## BICC1 (SAM domain-containing protein), Gallus gallus [A0A1D5PXG4]

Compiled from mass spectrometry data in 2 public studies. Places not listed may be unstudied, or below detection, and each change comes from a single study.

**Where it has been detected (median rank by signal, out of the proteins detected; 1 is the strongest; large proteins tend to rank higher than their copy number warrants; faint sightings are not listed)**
chondrogenic micromass culture  rank 1900 of 5900 (1 study)

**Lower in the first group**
day 15 vs day 1 of chondrogenic culture [chondrogenic micromass cultures from chicken embryonic limb bud chondroprogenitor cells]: 2.2-fold (n=3)
day 6 vs day 1 of chondrogenic culture [chondrogenic micromass cultures from chicken embryonic limb bud chondroprogenitor cells]: 1.6-fold (n=3)

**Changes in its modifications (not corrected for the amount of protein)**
S588 phosphorylation (A0A3Q2TSS5): 4 h incubation at 37.8 °C vs diapause [chicken embryos (blastoderm)]: 1.7-fold higher (n=3)